## Arabidopsis thaliana Ribonuclease 1 (RNS1)

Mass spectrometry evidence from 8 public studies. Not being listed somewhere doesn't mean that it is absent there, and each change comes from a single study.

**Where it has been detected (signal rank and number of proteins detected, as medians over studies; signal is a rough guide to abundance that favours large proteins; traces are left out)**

• seed | rank 2800 of 7800 (1 study)
• dry seed | rank 1900 of 2800 (1 study)
• root | rank 3000 of 7100 (2 studies, 1000 to 5000)
• cell suspension culture | rank 2500 of 4800 (1 study)

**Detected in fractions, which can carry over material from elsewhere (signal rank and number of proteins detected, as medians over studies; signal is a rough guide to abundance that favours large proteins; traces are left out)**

• leaf apoplast, apoplastic fluid (Arabidopsis thaliana with Albugo candida) | rank 180 of 2000 (1 study)
• leaf apoplast, apoplastic fluid (Arabidopsis thaliana with Albugo laibachii) | rank 480 of 2000 (1 study)

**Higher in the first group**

• YFP-AFP2 overexpression vs dwa1 dwa2 double mutant, both in dwa1 dwa2 background, in dry seeds of Arabidopsis thaliana: 2.4-fold (n=3)
• Albugo candida Nc2 infection (10 days) vs uninfected, in apoplastic fluid from leaves of Arabidopsis thaliana: 40-fold (n=3)
• 150 mM NaCl for 2 days vs untreated, in Col-0, in seedlings of Arabidopsis thaliana Col-0: 7.1-fold (n=3)
• light-grown vs dark-grown, in Arabidopsis thaliana cell suspension cultures: 10-fold (n=4)
• nitrogen starvation vs control with nitrogen, in atg5 knockout, in Arabidopsis thaliana plants: quantified only in atg5 N starvation (n=4)
• nitrogen starvation vs control with nitrogen, in atg7 knockout, in Arabidopsis thaliana plants: quantified only in atg7 N starvation (n=4)
• nitrogen starvation vs control with nitrogen, in atg8 nine-gene mutant, in Arabidopsis thaliana plants: quantified only in atg8 N starvation (n=4)